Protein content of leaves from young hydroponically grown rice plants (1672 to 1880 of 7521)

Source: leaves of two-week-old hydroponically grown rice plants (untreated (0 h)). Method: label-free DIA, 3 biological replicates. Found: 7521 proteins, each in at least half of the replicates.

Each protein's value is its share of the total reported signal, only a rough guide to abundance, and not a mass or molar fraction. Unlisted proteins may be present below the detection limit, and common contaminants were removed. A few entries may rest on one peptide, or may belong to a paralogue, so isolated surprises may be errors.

OsJ_30091 (Probable 6-phosphogluconolactonase): 100 ppm; Os05g0508300 (Os05g0508300 protein): 100 ppm; LOC_Os03g19960 (RNA helicase): 100 ppm; Os02g0655300 (3-isopropylmalate dehydratase, small subunit-like): 100 ppm; Os06g0701100 (Eukaryotic initiation factor 4A-1): 100 ppm; B1099D03.28 (phosphoribosylformylglycinamidine synthase): 100 ppm; OsJ_01777 (Uncharacterized protein): 100 ppm; LOC_Os10g10500 (V-type proton ATPase subunit a): 100 ppm; Os12g0236500 (Os12g0236500 protein): 100 ppm.
P0039H02.111 (proline--tRNA ligase): 100 ppm; Os02g0815300 (Os02g0815300 protein): 100 ppm; OsJ_32083 (Uncharacterized protein): 100 ppm; OsJ_17383 (Malic enzyme): 100 ppm; Os05g0490900 (Os05g0490900 protein): 100 ppm; Os11g0497000 (Os11g0497000 protein): 100 ppm; ycf4 (Photosystem I assembly protein Ycf4): 100 ppm; Os01g0644000 (Os01g0644000 protein): 100 ppm; OsJ_22993 (peptidylprolyl isomerase): 100 ppm.
Os01g0862300 (Os01g0862300 protein): 100 ppm; Os01g0717700 (Alliin lyase-like): 100 ppm; RUB1/RUB2 (Ubiquitin-NEDD8-like protein RUB1): 100 ppm; Os03g0790500 (Os03g0790500 protein): 100 ppm; LOC_Os12g18900 (cysteine desulfurase): 100 ppm; OsJ_07839 (UDP-glucose:glycoprotein glucosyltransferase): 100 ppm; OJ1150_E04.123 (Os07g0687500 protein): 100 ppm; Os07g0204900 (Zeta-carotene desaturase): 100 ppm; LOC_Os11g24450 (2-oxoglutarate/malate translocator (Clone OMT103), mitochondrial membrane-proso millet): 100 ppm.
OsJ_35000 (Chalcone-flavonone isomerase family protein): 100 ppm; Os04g0103300 (Os04g0103300 protein): 100 ppm; Os10g0159800 (alcohol dehydrogenase): 100 ppm; Os04g0581300 (Mitochondrial import inner membrane translocase subunit): 99 ppm; Os01g0180300 (MAR binding filament-like protein 1): 99 ppm; Os03g0305500 (Os03g0305500 protein): 99 ppm; Os04g0614500 (Probable gamma-aminobutyrate transaminase 2, mitochondrial): 99 ppm; Os07g0150100 (ERD4 protein): 99 ppm; Os12g0637100 (Purple acid phosphatase): 99 ppm.
Os10g0574800 (Os10g0574800 protein): 99 ppm; HDH (Histidinol dehydrogenase, chloroplastic): 99 ppm; Os01g0151400 (Os01g0151400 protein): 99 ppm; OsJ_09142 (AP-2 complex subunit alpha): 99 ppm; FACE1 (CAAX prenyl protease 1 homolog): 98 ppm; Os06g0289900 (Glycosyltransferase): 98 ppm; PDIL2-3 (Protein disulfide isomerase-like 2-3): 98 ppm; ycf3 (Photosystem I assembly protein Ycf3): 98 ppm; Os02g0125700 (Os02g0125700 protein): 98 ppm.
Os04g0592400 (OSJNBa0009P12.17 protein): 98 ppm; Os05g0350600 (Os05g0350600 protein): 98 ppm; OSJNBa0025P13.15 (Putative alpha-L-arabinofuranosidase/beta-D-xylosidase isoenzyme ARA-I): 98 ppm; Os06g0320000 (Thioredoxin-like protein Clot): 98 ppm; Os12g0569100 (Os12g0569100 protein): 98 ppm; CBP3 (Serine carboxypeptidase 3): 98 ppm; Os02g0135800 (Os02g0135800 protein): 98 ppm; Os03g0282900 (Os03g0282900 protein): 98 ppm; OsJ_12757 (SANT domain-containing protein): 98 ppm.
OsJ_31712 (Citrate transporter-like domain-containing protein): 97 ppm; OJ1003_F05.23 (ADP,ATP carrier protein): 97 ppm; OsJ_20234 (AB hydrolase-1 domain-containing protein): 97 ppm; MT-CYB (Cytochrome b): 97 ppm; OJ1695_A02.17 (D-protein): 97 ppm; RSZ21A (Serine/arginine-rich splicing factor RSZ21A): 97 ppm; OSJNBb0021K20.18 (SPFH domain / Band 7 family): 97 ppm; OsJ_26868 (FAS1 domain-containing protein): 97 ppm; Os10g0400100 (methionine--tRNA ligase): 97 ppm.
Os08g0378900 (Thioredoxin-like protein CITRX, chloroplastic): 97 ppm; Os04g0337500 (Probable aldo-keto reductase 1): 97 ppm; Os02g0639900 (Thioredoxin M1, chloroplastic): 97 ppm; P0474G09.113 (Eukaryotic translation initiation factor 3 subunit C): 97 ppm; LOC_Os03g27320 (Transthyretin family protein, expressed): 97 ppm; OsJ_13659 (Uncharacterized protein): 97 ppm; BGLU22 (Beta-glucosidase 22): 97 ppm; Os05g0529200 (Os05g0529200 protein): 97 ppm; SDH6 (Succinate dehydrogenase subunit 6, mitochondrial): 97 ppm.
Os03g0286200 (Arogenate dehydratase): 97 ppm; OSJNBb0081B07.22 (Os03g0822200 protein): 96 ppm; OSJNBa0004G03.20 (Os03g0605300 protein): 96 ppm; OsJ_17404 (Uncharacterized protein): 96 ppm; NAP1;1 (Nucleosome assembly protein 1;1): 96 ppm; NFYB3 (Nuclear transcription factor Y subunit B-3): 96 ppm; OsJ_32559 (Carnitine/acylcarnitine translocase): 96 ppm; Os08g0382400 (Os08g0382400 protein): 96 ppm; Os04g0430700 (Os04g0430700 protein): 96 ppm.
OsJ_14077 (Tr-type G domain-containing protein): 96 ppm; MDAR5 (Monodehydroascorbate reductase 5, chlorplastic): 96 ppm; OsJ_10898 (Alpha-N-acetylglucosaminidase): 96 ppm; Os06g0702700 (Putative gamma-glutamylcyclotransferase): 96 ppm; Os01g0587000 (Probable V-type proton ATPase subunit d): 96 ppm; OJ1191_A10.105 (Ribosomal protein L32): 96 ppm; OsJ_04285 (Extradiol ring-cleavage dioxygenase class III enzyme subunit B domain-containing protein): 96 ppm; SDH8A (Succinate dehydrogenase subunit 8A, mitochondrial): 96 ppm; Os01g0283100 (Os01g0283100 protein): 96 ppm.
VDAC3 (Mitochondrial outer membrane protein porin 3): 96 ppm; OsJ_31541 (NADP-dependent oxidoreductase domain-containing protein): 96 ppm; Os06g0306600 (Esterase): 96 ppm; OsHAP5E (HAP5 subunit of HAP complex): 95 ppm; Os06g0668200 (Phosphoglycerate kinase): 95 ppm; Os08g0266300 (Os08g0266300 protein): 95 ppm; Os02g0105500 (Calmodulin-binding protein-like): 95 ppm; OsJ_19692 (BED-type domain-containing protein): 95 ppm; OsJ_16247 (Lipocalin/cytosolic fatty-acid binding domain-containing protein): 95 ppm.
SDH2-1 (Succinate dehydrogenase [ubiquinone] iron-sulfur subunit 1, mitochondrial): 95 ppm; Os02g0751600 (peptidylprolyl isomerase): 95 ppm; CATB (Catalase isozyme B): 95 ppm; OsJ_07472 (ACT domain-containing protein): 95 ppm; OsJ_15197 (OSJNBa0044K18.23 protein): 95 ppm; Os07g0126400 (Os07g0126400 protein): 95 ppm; Os03g0241200 (Ribonucloprotein): 95 ppm; OsJ_24592 (X8 domain-containing protein): 95 ppm; Os04g0348300 (Os04g0348300 protein): 94 ppm.
AMI1 (Amidase 1): 94 ppm; Os04g0665500 (Os04g0665500 protein): 94 ppm; OSJNBa0090K04.21 (Receptor-like protein kinase 1-like): 94 ppm; Os04g0498200 (Cytochrome c oxidase subunit): 94 ppm; Os07g0657900 (Thioredoxin reductase NTRC): 94 ppm; RPN2 (Dolichyl-diphosphooligosaccharide--protein glycosyltransferase subunit 2): 94 ppm; OsJ_08055 (Methyltransferase type 11 domain-containing protein): 94 ppm; P0446F04.140 (Os07g0105600 protein): 94 ppm; ACT3 (Actin-3): 94 ppm.
Os11g0103900 (Os11g0103900 protein): 94 ppm; GLO3 (Glycolate oxidase 3): 94 ppm; CHLD (Magnesium-chelatase subunit ChlD, chloroplastic): 94 ppm; PDIL1-4 (Protein disulfide isomerase-like 1-4): 94 ppm; RHD3 (Protein ROOT HAIR DEFECTIVE 3): 94 ppm; Os01g0507900 (ATP-dependent Clp protease proteolytic subunit): 93 ppm; UMPS2 (Uridine 5'-monophosphate synthase): 93 ppm; Os12g0429200 (Beta-galactosidase 15): 93 ppm; Os02g0642300 (Probable ascorbate-specific transmembrane electron transporter 1): 93 ppm.
Os06g0231300 (Os06g0231300 protein): 93 ppm; Os07g0475000 (Os07g0475000 protein): 93 ppm; Os03g0255100 (Beta-galactosidase 6): 93 ppm; OsJ_04148 (chitinase): 93 ppm; MS (Malate synthase): 93 ppm; P0493C11.37 (S-adenosyl-L-methionine Mg-protoporphyrin IX methyltransferase): 93 ppm; RAP (Aspartic proteinase): 93 ppm; B1056G08.113 (Small ribosomal subunit protein uS2): 93 ppm; Os04g0554800 (OSJNBa0010H02.24 protein): 92 ppm.
Os01g0111200 (Os01g0111200 protein): 92 ppm; PP2A2 (Serine/threonine-protein phosphatase PP2A-2 catalytic subunit): 92 ppm; Os08g0359500 (Uncharacterized protein Os08g0359500): 92 ppm; LOC_Os11g14390 (Expressed protein): 92 ppm; Os05g0182100 (Os05g0182100 protein): 92 ppm; PP2A1 (Serine/threonine-protein phosphatase PP2A-1 catalytic subunit): 92 ppm; Os06g0165800 (Caffeoyl-CoA O-methyltransferase): 92 ppm; Os01g0281400 (Coatomer subunit beta-2): 92 ppm; Os02g0139700 (Cycloartenol synthase): 92 ppm.
Os05g0104300 (Os05g0104300 protein): 92 ppm; CYP75B4 (Flavonoid 3'-monooxygenase CYP75B4): 92 ppm; OJ1567_G09.119 (60S ribosomal protein): 92 ppm; Os03g0713400 (Os03g0713400 protein): 92 ppm; Os11g0620100 (Os11g0620100 protein): 92 ppm; OsJ_02383 (Uncharacterized protein): 91 ppm; Os03g0121700 (Nascent polypeptide associated complex alpha chain): 91 ppm; Os05g0543700 (DnaJ): 91 ppm; rps18 (Small ribosomal subunit protein bS18c): 91 ppm.
Os03g0610650 (Serpin-ZXA): 91 ppm; OsJ_29704 (Uncharacterized protein): 91 ppm; Os02g0235600 (Os02g0235600 protein): 91 ppm; SLY1 (SEC1 family transport protein SLY1): 91 ppm; Os02g0608900 (Os02g0608900 protein): 91 ppm; Os05g0566900 (Os05g0566900 protein): 91 ppm; OsJ_25077 (Stress-response A/B barrel domain-containing protein): 91 ppm; Os07g0689300 (Lon protease homolog, mitochondrial): 91 ppm; OsJ_22295 (HIT domain-containing protein): 91 ppm.
Os07g0622200 (Phospho-2-dehydro-3-deoxyheptonate aldolase): 91 ppm; OsJ_07363 (Isopropylmalate dehydrogenase-like domain-containing protein): 91 ppm; Os09g0338400 (cysteine desulfurase): 91 ppm; LSM8 (U6 snRNA-associated Sm-like protein LSm8): 90 ppm; OSJNBb0015I11.23 (Os10g0542200 protein): 90 ppm; B1386G10.20 (Peroxidase): 90 ppm; Os02g0284600 (60S ribosomal protein L27): 90 ppm; Os12g0174700 (Dirigent protein): 90 ppm; ADC2 (Arginine decarboxylase 2): 90 ppm.
OJ1743A09.16 (Leucine-rich repeat transmembrane protein kinase): 90 ppm; Os06g0598900 (Serine-threonine kinase receptor-associated protein): 90 ppm; OsJ_06971 (SAM domain-containing protein): 90 ppm; OJ1060_D03.112 (Os07g0585000 protein): 90 ppm; Os02g0805600 (Os02g0805600 protein): 90 ppm; Os01g0716500 (Embryonic abundant protein-like): 90 ppm; Os09g0378300 (leucine--tRNA ligase): 90 ppm; OsJ_34302 (Prefoldin subunit 2): 90 ppm; Q0JA66 (UDP-N-acetylglucosamine diphosphorylase): 90 ppm.
Os02g0755900 (Glycosyltransferase): 90 ppm; DPE1 (4-alpha-glucanotransferase DPE1, chloroplastic/amyloplastic): 89 ppm; ndhJ (NAD(P)H-quinone oxidoreductase subunit J, chloroplastic): 89 ppm; Os10g0377800 (NAD(P)H-hydrate epimerase): 89 ppm; LOC_Os03g01750 (Protein tyrosine phosphatase, putative, expressed): 89 ppm; LOC_Os11g07470 (Expressed protein): 89 ppm; OsJ_36750 (K Homology domain-containing protein): 89 ppm; Os09g0521500 (HASNA-I): 89 ppm; Os01g0290000 (Aspartic proteinase): 89 ppm.
OSJNBa0056I11.12 (acetylornithine transaminase): 89 ppm; Os03g0858100 (Chromosome region maintenance protein): 89 ppm; Os06g0704700 (Os06g0704700 protein): 89 ppm; Os09g0461800 (Os09g0461800 protein): 89 ppm; Os04g0501600 (Os04g0501600 protein): 88 ppm; Os06g0665100 (Dreg-2 like protein): 88 ppm; B9FW32 (cDNA clone:001-019-B07, full insert sequence): 88 ppm; OSJNBb0093E13.11 (AP complex subunit sigma): 88 ppm; RAN1 (GTP-binding nuclear protein Ran-1): 88 ppm.
Os02g0117100 (Os02g0117100 protein): 88 ppm; OJ1339_F05.130 (Oxidoreductase, FAD-binding): 88 ppm; OsJ_10127 (SEC7 domain-containing protein): 88 ppm; Os02g0245000 (Os02g0245000 protein): 88 ppm; Os01g0125800 (66 kDa stress protein): 88 ppm; Os05g0470800 (Os05g0470800 protein): 88 ppm; Os12g0226900 (Os12g0226900 protein): 87 ppm; Os11g0289700 (Os11g0289700 protein): 87 ppm; Os02g0100300 (Os02g0100300 protein): 87 ppm.
Os09g0471100 (Peroxidase): 87 ppm; LOGL7 (Probable cytokinin riboside 5'-monophosphate phosphoribohydrolase LOGL7): 87 ppm.